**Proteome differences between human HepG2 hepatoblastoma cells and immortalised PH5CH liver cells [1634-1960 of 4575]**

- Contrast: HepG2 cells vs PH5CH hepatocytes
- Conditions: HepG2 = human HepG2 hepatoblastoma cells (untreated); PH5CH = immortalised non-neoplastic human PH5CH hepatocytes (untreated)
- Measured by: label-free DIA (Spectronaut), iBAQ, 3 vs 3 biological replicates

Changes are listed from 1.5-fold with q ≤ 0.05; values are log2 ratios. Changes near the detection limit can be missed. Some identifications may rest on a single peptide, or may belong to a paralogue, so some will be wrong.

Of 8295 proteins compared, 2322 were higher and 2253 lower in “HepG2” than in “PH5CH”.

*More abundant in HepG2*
gene	protein_id	name	log2_ratio	same_direction_in
RARS2	Q5T160	Probable arginine--tRNA ligase, mitochondrial	+1.9	3/3
GALT	P07902	Galactose-1-phosphate uridylyltransferase	+1.9	3/3
AUH	Q13825	Methylglutaconyl-CoA hydratase, mitochondrial	+1.9	3/3
LMAN1	P49257	Protein ERGIC-53	+1.9	3/3
HIGD1A	Q9Y241	HIG1 domain family member 1A, mitochondrial	+1.9	3/3
PAFAH2	Q99487	Platelet-activating factor acetylhydrolase 2, cytoplasmic	+1.9	3/3
COL6A3	P12111	Collagen alpha-3(VI) chain	+1.9	3/3
PRCP	P42785	Lysosomal Pro-X carboxypeptidase	+1.9	3/3
SCFD1	Q8WVM8	Sec1 family domain-containing protein 1	+1.9	3/3
HLA-H	P01893	Putative HLA class I histocompatibility antigen, alpha chain H	+1.9	3/3
MTFR1L	Q9H019	Mitochondrial fission regulator 1-like	+1.9	3/3
FEZF2	Q8TBJ5	Fez family zinc finger protein 2	+1.9	3/3
HMGA2	P52926	High mobility group protein HMGI-C	+1.9	3/3
IFI30	P13284	Gamma-interferon-inducible lysosomal thiol reductase	+1.9	3/3
SCD	O00767	Stearoyl-CoA desaturase	+1.9	3/3
PHGDH	O43175	D-3-phosphoglycerate dehydrogenase	+1.9	3/3
TGFBRAP1	Q8WUH2	Transforming growth factor-beta receptor-associated protein 1	+1.9	3/3
ABHD14B	Q96IU4	Putative protein-lysine deacylase ABHD14B	+1.9	3/3
ACSM2B	Q68CK6	Acyl-coenzyme A synthetase ACSM2B, mitochondrial	+1.9	3/3
ALPL	P05186	Alkaline phosphatase, tissue-nonspecific isozyme	+1.9	3/3
TMEM128	Q5BJH2	Transmembrane protein 128	+1.9	2/2
PGM3	O95394	Phosphoacetylglucosamine mutase	+1.9	3/3
P4HB	P07237	Protein disulfide-isomerase	+1.9	3/3
CKB	P12277	Creatine kinase B-type	+1.9	3/3
C19orf12	Q9NSK7	Protein C19orf12	+1.9	3/3
ITGA1	P56199	Integrin alpha-1	+1.9	3/3
CUL7	Q14999	Cullin-7	+1.9	3/3
MGST3	O14880	Glutathione S-transferase 3, mitochondrial	+1.9	3/3
UQCC6	Q69YU5	Ubiquinol-cytochrome c reductase complex assembly factor 6	+1.9	3/3
ARFGEF2	Q9Y6D5	Brefeldin A-inhibited guanine nucleotide-exchange protein 2	+1.9	3/3
MPP1	Q00013	55 kDa erythrocyte membrane protein	+1.9	3/3
AGPAT3	Q9NRZ7	1-acyl-sn-glycerol-3-phosphate acyltransferase gamma	+1.9	3/3
TK2	O00142	Thymidine kinase 2, mitochondrial	+1.9	3/3
KIAA0319L	Q8IZA0	Dyslexia-associated protein KIAA0319-like protein	+1.9	3/3
PNKD	Q8N490	Probable thioesterase PNKD	+1.9	3/3
TST	Q16762	Thiosulfate sulfurtransferase	+1.9	3/3
CLGN	O14967	Calmegin	+1.9	3/3
SORD	Q00796	Sorbitol dehydrogenase	+1.9	3/3
SIRT3	Q9NTG7	NAD-dependent protein deacetylase sirtuin-3, mitochondrial	+1.8	3/3
PHKA2	P46019	Phosphorylase b kinase regulatory subunit alpha, liver isoform	+1.8	3/3
CPNE1	Q99829	Copine-1	+1.8	3/3
SLC5A6	Q9Y289	Sodium-dependent multivitamin transporter	+1.8	3/3
TLN2	Q9Y4G6	Talin-2	+1.8	3/3
B3GNT2	Q9NY97	N-acetyllactosaminide beta-1,3-N-acetylglucosaminyltransferase 2	+1.8	3/3
DDB2	Q92466	DNA damage-binding protein 2	+1.8	3/3
NCKAP1L	P55160	Nck-associated protein 1-like	+1.8	3/3
MTCH2	Q9Y6C9	Mitochondrial carrier homolog 2	+1.8	3/3
PC	P11498	Pyruvate carboxylase, mitochondrial	+1.8	3/3
SRC	P12931	Proto-oncogene tyrosine-protein kinase Src	+1.8	3/3
LGALS8	O00214	Galectin-8	+1.8	3/3
MRPL32	Q9BYC8	Large ribosomal subunit protein bL32m	+1.8	3/3
LRRC41	Q15345	Leucine-rich repeat-containing protein 41	+1.8	3/3
HIBCH	Q6NVY1	3-hydroxyisobutyryl-CoA hydrolase, mitochondrial	+1.8	3/3
LOX	P28300	Protein-lysine 6-oxidase	+1.8	3/3
RNF149	Q8NC42	E3 ubiquitin-protein ligase RNF149	+1.8	3/3
NHEJ1	Q9H9Q4	Non-homologous end-joining factor 1	+1.8	3/3
LMTK2	Q8IWU2	Serine/threonine-protein kinase LMTK2	+1.8	3/3
FAM136A	Q96C01	Protein FAM136A	+1.8	3/3
TMEM256	Q8N2U0	Transmembrane protein 256	+1.8	3/3
MIA2	Q96PC5	Melanoma inhibitory activity protein 2	+1.8	3/3
AFAP1	Q8N556	Actin filament-associated protein 1	+1.8	3/3
SLC39A14	Q15043	Metal cation symporter ZIP14	+1.8	3/3
POLR3GL	Q9BT43	DNA-directed RNA polymerase III subunit RPC7-like	+1.8	3/3
HTRA2	O43464	Serine protease HTRA2, mitochondrial	+1.8	3/3
ERAP1	Q9NZ08	Endoplasmic reticulum aminopeptidase 1	+1.8	3/3
ATXN1	P54253	Ataxin-1	+1.8	3/3
CCPG1	Q9ULG6	Cell cycle progression protein 1	+1.8	3/3
ADSS1	Q8N142	Adenylosuccinate synthetase isozyme 1	+1.8	2/2
TRIM47	Q96LD4	E3 ubiquitin-protein ligase TRIM47	+1.8	3/3
NFIL3	Q16649	Nuclear factor interleukin-3-regulated protein	+1.8	3/3
ZCCHC13	Q8WW36	Zinc finger CCHC domain-containing protein 13	+1.8	3/3
MT-ND1	P03886	NADH-ubiquinone oxidoreductase chain 1	+1.8	3/3
NDUFS4	O43181	NADH dehydrogenase [ubiquinone] iron-sulfur protein 4, mitochondrial	+1.8	3/3
PTPRK	Q15262	Receptor-type tyrosine-protein phosphatase kappa	+1.8	3/3
GPHN	Q9NQX3	Gephyrin	+1.8	3/3
HMGCL	P35914	Hydroxymethylglutaryl-CoA lyase, mitochondrial	+1.8	3/3
AGRN	O00468	Agrin	+1.8	3/3
SOX13	Q9UN79	Transcription factor SOX-13	+1.8	3/3
C15orf39	Q6ZRI6	Uncharacterized protein C15orf39	+1.8	3/3
CNNM2	Q9H8M5	Metal transporter CNNM2	+1.8	3/3
PDF	Q9HBH1	Peptide deformylase, mitochondrial	+1.8	3/3
IGFBP2	P18065	Insulin-like growth factor-binding protein 2	+1.8	3/3
SIRT5	Q9NXA8	NAD-dependent protein deacylase sirtuin-5, mitochondrial	+1.8	3/3
ITPKC	Q96DU7	Inositol-trisphosphate 3-kinase C	+1.8	3/3
ASF1A	Q9Y294	Histone chaperone ASF1A	+1.8	3/3
RIOX2	Q8IUF8	Ribosomal oxygenase 2	+1.8	3/3
SLC25A15	Q9Y619	Mitochondrial ornithine transporter 1	+1.8	3/3
ATP5MK	Q96IX5	ATP synthase F(0) complex subunit k, mitochondrial	+1.8	3/3
TMX4	Q9H1E5	Thioredoxin-related transmembrane protein 4	+1.8	3/3
ROMO1	P60602	Reactive oxygen species modulator 1	+1.8	3/3
GFPT1	Q06210	Glutamine--fructose-6-phosphate aminotransferase [isomerizing] 1	+1.8	3/3
FBXO3	Q9UK99	F-box only protein 3	+1.8	3/3
NDUFA10	O95299	NADH dehydrogenase [ubiquinone] 1 alpha subcomplex subunit 10, mitochondrial	+1.8	3/3
MT-ND3	P03897	NADH-ubiquinone oxidoreductase chain 3	+1.8	3/3
ZNF556	Q9HAH1	Zinc finger protein 556	+1.8	3/3
B4GAT1	O43505	Beta-1,4-glucuronyltransferase 1	+1.8	3/3
NDUFC2	O95298	NADH dehydrogenase [ubiquinone] 1 subunit C2	+1.8	3/3
ETFA	P13804	Electron transfer flavoprotein subunit alpha, mitochondrial	+1.8	3/3
CARS2	Q9HA77	Probable cysteine--tRNA ligase, mitochondrial	+1.8	3/3
PDIA4	P13667	Protein disulfide-isomerase A4	+1.8	3/3
TBCK	Q8TEA7	TBC domain-containing protein kinase-like protein	+1.8	3/3
FAHD1	Q6P587	Oxaloacetate tautomerase FAHD1, mitochondrial	+1.8	3/3
MECR	Q9BV79	Enoyl-[acyl-carrier-protein] reductase, mitochondrial	+1.8	3/3
NAGPA	Q9UK23	N-acetylglucosamine-1-phosphodiester alpha-N-acetylglucosaminidase	+1.8	3/3
MACROH2A2	Q9P0M6	Core histone macro-H2A.2	+1.7	3/3
ATP5MJ	P56378	ATP synthase F(0) complex subunit j, mitochondrial	+1.7	3/3
WDR12	Q9GZL7	Ribosome biogenesis protein WDR12	+1.7	3/3
ZNF439	Q8NDP4	Zinc finger protein 439	+1.7	3/3
H6PD	O95479	GDH/6PGL endoplasmic bifunctional protein	+1.7	3/3
SHARPIN	Q9H0F6	Sharpin	+1.7	3/3
TMED2	Q15363	Transmembrane emp24 domain-containing protein 2	+1.7	3/3
PON2	Q15165	Serum paraoxonase/arylesterase 2	+1.7	3/3
EPB41L5	Q9HCM4	Band 4.1-like protein 5	+1.7	3/3
METTL17	Q9H7H0	Ribosome assembly protein METTL17, mitochondrial	+1.7	3/3
AGA	P20933	N(4)-(beta-N-acetylglucosaminyl)-L-asparaginase	+1.7	3/3
DDI2	Q5TDH0	Protein DDI1 homolog 2	+1.7	3/3
LRIF1	Q5T3J3	Ligand-dependent nuclear receptor-interacting factor 1	+1.7	3/3
LPCAT3	Q6P1A2	Lysophospholipid acyltransferase 5	+1.7	3/3
RNF213	Q63HN8	E3 ubiquitin-protein ligase RNF213	+1.7	3/3
IPO4	Q8TEX9	Importin-4	+1.7	3/3
LPIN2	Q92539	Phosphatidate phosphatase LPIN2	+1.7	3/3
PUSL1	Q8N0Z8	tRNA pseudouridine synthase-like 1	+1.7	3/3
ELOF1	P60002	Transcription elongation factor 1 homolog	+1.7	3/3
CMC1	Q7Z7K0	COX assembly mitochondrial protein homolog	+1.7	3/3
ECI1	P42126	Enoyl-CoA delta isomerase 1, mitochondrial	+1.7	3/3
LSR	Q86X29	Lipolysis-stimulated lipoprotein receptor	+1.7	3/3
PAAF1	Q9BRP4	Proteasomal ATPase-associated factor 1	+1.7	3/3
NECTIN1	Q15223	Nectin-1	+1.7	3/3
ITGA6	P23229	Integrin alpha-6	+1.7	3/3
ITPR1	Q14643	Inositol 1,4,5-trisphosphate-gated calcium channel ITPR1	+1.7	3/3
METTL21A	Q8WXB1	Protein N-lysine methyltransferase METTL21A	+1.7	3/3
CBX4	O00257	E3 SUMO-protein ligase CBX4	+1.7	3/3
TAF1C	Q15572	TATA box-binding protein-associated factor RNA polymerase I subunit C	+1.7	3/3
CD46	P15529	Membrane cofactor protein	+1.7	3/3
PHKB	Q93100	Phosphorylase b kinase regulatory subunit beta	+1.7	3/3
MMP15	P51511	Matrix metalloproteinase-15	+1.7	3/3
TYW3	Q6IPR3	tRNA wybutosine-synthesizing protein 3 homolog	+1.7	3/3
GLUL	P15104	Glutamine synthetase	+1.7	3/3
ARVCF	O00192	Splicing regulator ARVCF	+1.7	3/3
UQCC1	Q9NVA1	Ubiquinol-cytochrome c reductase complex assembly factor 1	+1.7	3/3
HDDC3	Q8N4P3	Guanosine-3',5'-bis(diphosphate) 3'-pyrophosphohydrolase MESH1	+1.7	3/3
IRF2	P14316	Interferon regulatory factor 2	+1.7	3/3
CNPY3	Q9BT09	Protein canopy homolog 3	+1.7	3/3
NCBP2AS2	Q69YL0	Protein NCBP2AS2	+1.7	3/3
ITPR3	Q14573	Inositol 1,4,5-trisphosphate-gated calcium channel ITPR3	+1.7	3/3
TMED5	Q9Y3A6	Transmembrane emp24 domain-containing protein 5	+1.7	3/3
ASPSCR1	Q9BZE9	Tether containing UBX domain for GLUT4	+1.7	3/3
ADGRL2	O95490	Adhesion G protein-coupled receptor L2	+1.7	3/3
SLC38A10	Q9HBR0	Solute carrier family 38 member 10	+1.7	3/3
CAMKMT	Q7Z624	Calmodulin-lysine N-methyltransferase	+1.7	3/3
METTL8	Q9H825	tRNA N(3)-cytidine methyltransferase METTL8, mitochondrial	+1.7	3/3
KDELR3	O43731	ER lumen protein-retaining receptor 3	+1.7	3/3
PCBD2	Q9H0N5	Pterin-4-alpha-carbinolamine dehydratase 2	+1.7	3/3
PUDP	Q08623	Pseudouridine-5'-phosphatase	+1.7	3/3
SPHK1	Q9NYA1	Sphingosine kinase 1	+1.7	3/3
MRPL51	Q4U2R6	Large ribosomal subunit protein mL51	+1.7	3/3
FEZ2	Q9UHY8	Fasciculation and elongation protein zeta-2	+1.7	3/3
ZNF891	A8MT65	Zinc finger protein 891	+1.7	3/3
ERLEC1	Q96DZ1	Endoplasmic reticulum lectin 1	+1.7	3/3
RNASEH1	O60930	Ribonuclease H1	+1.7	3/3
BCKDHB	P21953	2-oxoisovalerate dehydrogenase subunit beta, mitochondrial	+1.7	3/3
COX6B1	P14854	Cytochrome c oxidase subunit 6B1	+1.7	3/3
PPP6R2	O75170	Serine/threonine-protein phosphatase 6 regulatory subunit 2	+1.7	3/3
Q8IZM0	Q8IZM0	Putative CNGA1-overlapping antisense gene protein	+1.7	3/3

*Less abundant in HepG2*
gene	accession	protein_name	log2_ratio	same_direction_in
FHIP2A	Q5W0V3	FHF complex subunit HOOK interacting protein 2A	-1.9	3/3
GINS1	Q14691	DNA replication complex GINS protein PSF1	-1.9	3/3
FCHSD1	Q86WN1	F-BAR and double SH3 domains protein 1	-1.9	3/3
MPRIP	Q6WCQ1	Myosin phosphatase Rho-interacting protein	-1.9	3/3
NR2F2	P24468	COUP transcription factor 2	-1.9	3/3
MEF2B	Q02080	Myocyte-specific enhancer factor 2B	-1.9	3/3
L1CAM	P32004	Neural cell adhesion molecule L1	-1.9	3/3
CENPF	P49454	Centromere protein F	-1.9	3/3
HAUS4	Q9H6D7	HAUS augmin-like complex subunit 4	-1.9	3/3
TNKS1BP1	Q9C0C2	182 kDa tankyrase-1-binding protein	-1.9	3/3
KEAP1	Q14145	Kelch-like ECH-associated protein 1	-1.9	3/3
MAML1	Q92585	Mastermind-like protein 1	-1.9	3/3
RASAL2	Q9UJF2	Ras GTPase-activating protein nGAP	-1.9	3/3
HERC2	O95714	E3 ubiquitin-protein ligase HERC2	-1.9	3/3
FOXM1	Q08050	Forkhead box protein M1	-1.9	3/3
SPICE1	Q8N0Z3	Spindle and centriole-associated protein 1	-1.9	3/3
PLK1	P53350	Serine/threonine-protein kinase PLK1	-1.9	3/3
C6orf47	O95873	Uncharacterized protein C6orf47	-1.9	3/3
PRC1	O43663	Protein regulator of cytokinesis 1	-1.9	3/3
PCNT	O95613	Pericentrin	-1.9	3/3
COTL1	Q14019	Coactosin-like protein	-1.9	3/3
CEP41	Q9BYV8	Centrosomal protein of 41 kDa	-1.9	3/3
ZNF706	Q9Y5V0	Zinc finger protein 706	-1.9	3/3
TGS1	Q96RS0	Trimethylguanosine synthase	-1.9	3/3
EHD4	Q9H223	EH domain-containing protein 4	-1.9	3/3
FAM107B	Q9H098	Protein FAM107B	-1.9	3/3
EXO1	Q9UQ84	Exonuclease 1	-1.9	3/3
NSD3	Q9BZ95	Histone-lysine N-methyltransferase NSD3	-1.9	3/3
RIN1	Q13671	Ras and Rab interactor 1	-1.9	3/3
AURKB	Q96GD4	Aurora kinase B	-1.9	3/3
ACBD7	Q8N6N7	Acyl-CoA-binding domain-containing protein 7	-1.9	3/3
UBASH3B	Q8TF42	Ubiquitin-associated and SH3 domain-containing protein B	-1.9	3/3
ZNF169	Q14929	Zinc finger protein 169	-1.9	3/3
NCOA7	Q8NI08	Nuclear receptor coactivator 7	-1.9	3/3
NCAPD3	P42695	Condensin-2 complex subunit D3	-1.9	3/3
TNC	P24821	Tenascin	-1.9	3/3
CD99	P14209	CD99 antigen	-1.9	3/3
TTC1	Q99614	Tetratricopeptide repeat protein 1	-1.9	3/3
KPNA2	P52292	Importin subunit alpha-1	-1.9	3/3
SMIM13	P0DJ93	Small integral membrane protein 13	-1.9	3/3
RNF181	Q9P0P0	E3 ubiquitin-protein ligase RNF181	-1.9	3/3
DNAJB6	O75190	DnaJ homolog subfamily B member 6	-1.9	3/3
CENPU	Q71F23	Centromere protein U	-1.9	3/3
GRB10	Q13322	Growth factor receptor-bound protein 10	-1.9	3/3
UBTD1	Q9HAC8	Ubiquitin domain-containing protein 1	-1.8	3/3
NF2	P35240	Merlin	-1.8	3/3
COMMD9	Q9P000	COMM domain-containing protein 9	-1.8	3/3
SMAD1	Q15797	Mothers against decapentaplegic homolog 1	-1.8	3/3
UBE2G1	P62253	Ubiquitin-conjugating enzyme E2 G1	-1.8	3/3
KIF20A	O95235	Kinesin-like protein KIF20A	-1.8	3/3
PLEKHO2	Q8TD55	Pleckstrin homology domain-containing family O member 2	-1.8	3/3
CBY1	Q9Y3M2	Protein chibby homolog 1	-1.8	2/2
BIN3	Q9NQY0	Bridging integrator 3	-1.8	3/3
INCENP	Q9NQS7	Inner centromere protein	-1.8	3/3
BTBD2	Q9BX70	BTB/POZ domain-containing protein 2	-1.8	3/3
ZYX	Q15942	Zyxin	-1.8	3/3
ACBD6	Q9BR61	Acyl-CoA-binding domain-containing protein 6	-1.8	3/3
NCAM1	P13591	Neural cell adhesion molecule 1	-1.8	3/3
WBP2	Q969T9	WW domain-binding protein 2	-1.8	3/3
GPRIN1	Q7Z2K8	G protein-regulated inducer of neurite outgrowth 1	-1.8	3/3
THTPA	Q9BU02	Thiamine-triphosphatase	-1.8	3/3
UCK2	Q9BZX2	Uridine-cytidine kinase 2	-1.8	3/3
CASP1	P29466	Caspase-1	-1.8	3/3
IFT172	Q9UG01	Intraflagellar transport protein 172 homolog	-1.8	3/3
NCAPH2	Q6IBW4	Condensin-2 complex subunit H2	-1.8	3/3
ZNF316	A6NFI3	Zinc finger protein 316	-1.8	3/3
STK10	O94804	Serine/threonine-protein kinase 10	-1.8	3/3
SPART	Q8N0X7	Spartin	-1.8	3/3
TRIR	Q9BQ61	Telomerase RNA component interacting RNase	-1.8	3/3
RPS6KA4	O75676	Ribosomal protein S6 kinase alpha-4	-1.8	3/3
PIN1	Q13526	Peptidyl-prolyl cis-trans isomerase NIMA-interacting 1	-1.8	3/3
RAD23A	P54725	UV excision repair protein RAD23 homolog A	-1.8	3/3
POLD2	P49005	DNA polymerase delta subunit 2	-1.8	3/3
MASTL	Q96GX5	Serine/threonine-protein kinase greatwall	-1.8	3/3
FYTTD1	Q96QD9	UAP56-interacting factor	-1.8	3/3
SLC25A32	Q9H2D1	Solute carrier family 25 member 32	-1.8	3/3
EDRF1	Q3B7T1	Erythroid differentiation-related factor 1	-1.8	3/3
CCDC124	Q96CT7	Coiled-coil domain-containing protein 124	-1.8	3/3
SLC9A7	Q96T83	Sodium/hydrogen exchanger 7	-1.8	2/2
FBXL18	Q96ME1	F-box/LRR-repeat protein 18	-1.8	3/3
RRAD	P55042	GTP-binding protein RAD	-1.8	3/3
CPTP	Q5TA50	Ceramide-1-phosphate transfer protein	-1.8	3/3
UBE2A	P49459	Ubiquitin-conjugating enzyme E2 A	-1.8	3/3
RFX5	P48382	DNA-binding protein RFX5	-1.8	3/3
CPNE2	Q96FN4	Copine-2	-1.8	3/3
RPS6KA5	O75582	Ribosomal protein S6 kinase alpha-5	-1.8	3/3
BHMT	Q93088	Betaine--homocysteine S-methyltransferase 1	-1.8	3/3
POLE4	Q9NR33	DNA polymerase epsilon subunit 4	-1.8	3/3
SZRD1	Q7Z422	SUZ RNA-binding domain-containing	-1.8	3/3
NR3C1	P04150	Glucocorticoid receptor	-1.8	3/3
R3HDM1	Q15032	R3H domain-containing protein 1	-1.8	3/3
RIC8A	Q9NPQ8	Chaperone Ric-8A	-1.8	3/3
KBTBD2	Q8IY47	Kelch repeat and BTB domain-containing protein 2	-1.8	3/3
MAPK1IP1L	Q8NDC0	MAPK-interacting and spindle-stabilizing protein-like	-1.8	2/2
LSM3	P62310	U6 snRNA-associated Sm-like protein LSm3	-1.8	3/3
IL18	Q14116	Interleukin-18	-1.8	3/3
NCAPG	Q9BPX3	Condensin complex subunit 3	-1.7	3/3
IPPK	Q9H8X2	Inositol-pentakisphosphate 2-kinase	-1.7	3/3
NCOR2	Q9Y618	Nuclear receptor corepressor 2	-1.7	3/3
DAG1	Q14118	Dystroglycan 1	-1.7	3/3
TPX2	Q9ULW0	Targeting protein for Xklp2	-1.7	3/3
SH3BP4	Q9P0V3	SH3 domain-binding protein 4	-1.7	3/3
ANXA3	P12429	Annexin A3	-1.7	3/3
ATN1	P54259	Atrophin-1	-1.7	3/3
FXR2	P51116	RNA-binding protein FXR2	-1.7	3/3
EHD3	Q9NZN3	EH domain-containing protein 3	-1.7	3/3
LAMP1	P11279	Lysosome-associated membrane glycoprotein 1	-1.7	3/3
MED13	Q9UHV7	Mediator of RNA polymerase II transcription subunit 13	-1.7	3/3
PABIR2	Q7Z309	PABIR family member 2	-1.7	2/2
ECD	O95905	Protein ecdysoneless homolog	-1.7	3/3
STMN1	P16949	Stathmin	-1.7	3/3
MEF2D	Q14814	Myocyte-specific enhancer factor 2D	-1.7	3/3
CBR3	O75828	Carbonyl reductase [NADPH] 3	-1.7	3/3
MPLKIP	Q8TAP9	M-phase-specific PLK1-interacting protein	-1.7	3/3
RAB11FIP1	Q6WKZ4	Rab11 family-interacting protein 1	-1.7	3/3
NAV3	Q8IVL0	Neuron navigator 3	-1.7	3/3
ZNF92	Q03936	Zinc finger protein 92	-1.7	3/3
HIVEP1	P15822	Zinc finger protein 40	-1.7	2/2
TP53BP1	Q12888	TP53-binding protein 1	-1.7	3/3
PPP1R16A	Q96I34	Protein phosphatase 1 regulatory subunit 16A	-1.7	3/3
MARK1	Q9P0L2	Serine/threonine-protein kinase MARK1	-1.7	2/2
RUFY2	Q8WXA3	RUN and FYVE domain-containing protein 2	-1.7	3/3
BORCS5	Q969J3	BLOC-1-related complex subunit 5	-1.7	3/3
SARM1	Q6SZW1	NAD(+) hydrolase SARM1	-1.7	3/3
RHEB	Q15382	GTP-binding protein Rheb	-1.7	3/3
USP14	P54578	Ubiquitin carboxyl-terminal hydrolase 14	-1.7	3/3
SAMD4B	Q5PRF9	Protein Smaug homolog 2	-1.7	3/3
TRAPPC5	Q8IUR0	Trafficking protein particle complex subunit 5	-1.7	3/3
RAD51	Q06609	DNA repair protein RAD51 homolog 1	-1.7	3/3
DTX3L	Q8TDB6	E3 ubiquitin-protein ligase DTX3L	-1.7	3/3
CDK4	P11802	Cyclin-dependent kinase 4	-1.7	3/3
CC2D2A	Q9P2K1	Coiled-coil and C2 domain-containing protein 2A	-1.7	3/3
MISP	Q8IVT2	Mitotic interactor and substrate of PLK1	-1.7	3/3
OGA	O60502	Protein O-GlcNAcase	-1.7	3/3
SIVA1	O15304	Apoptosis regulatory protein Siva	-1.7	2/2
TOR1AIP2	Q8NFQ8	Torsin-1A-interacting protein 2	-1.7	3/3
ITPRIP	Q8IWB1	Inositol 1,4,5-trisphosphate receptor-interacting protein	-1.7	3/3
HIP1R	O75146	Huntingtin-interacting protein 1-related protein	-1.7	3/3
SEPTIN10	Q9P0V9	Septin-10	-1.7	3/3
RAD51D	O75771	DNA repair protein RAD51 homolog 4	-1.7	3/3
RNF216	Q9NWF9	E3 ubiquitin-protein ligase RNF216	-1.7	3/3
GTF2A1	P52655	Transcription initiation factor IIA subunit 1	-1.7	3/3
RPAIN	Q86UA6	RPA-interacting protein	-1.7	2/2
CAST	P20810	Calpastatin	-1.7	3/3
ATAT1	Q5SQI0	Alpha-tubulin N-acetyltransferase 1	-1.7	3/3
SNAP29	O95721	Synaptosomal-associated protein 29	-1.7	3/3
SLC16A7	O60669	Monocarboxylate transporter 2	-1.7	3/3
CD59	P13987	CD59 glycoprotein	-1.7	3/3
FGD4	Q96M96	FYVE, RhoGEF and PH domain-containing protein 4	-1.7	3/3
GYS1	P13807	Glycogen [starch] synthase, muscle	-1.7	3/3
DTL	Q9NZJ0	Denticleless protein homolog	-1.7	3/3
TBC1D10A	Q9BXI6	TBC1 domain family member 10A	-1.7	3/3
VPS41	P49754	Vacuolar protein sorting-associated protein 41 homolog	-1.7	3/3
VPS37C	A5D8V6	Vacuolar protein sorting-associated protein 37C	-1.6	3/3
MTA2	O94776	Metastasis-associated protein MTA2	-1.6	3/3
DR1	Q01658	Protein Dr1	-1.6	3/3
CAMK2B	Q13554	Calcium/calmodulin-dependent protein kinase type II subunit beta	-1.6	3/3
DCTN2	Q13561	Dynactin subunit 2	-1.6	3/3
ARL3	P36405	ADP-ribosylation factor-like protein 3	-1.6	3/3
SGO2	Q562F6	Shugoshin 2	-1.6	3/3
AKNA	Q7Z591	Microtubule organization protein AKNA	-1.6	2/2
TACC1	O75410	Transforming acidic coiled-coil-containing protein 1	-1.6	3/3
RPLP1	P05386	Large ribosomal subunit protein P1	-1.6	3/3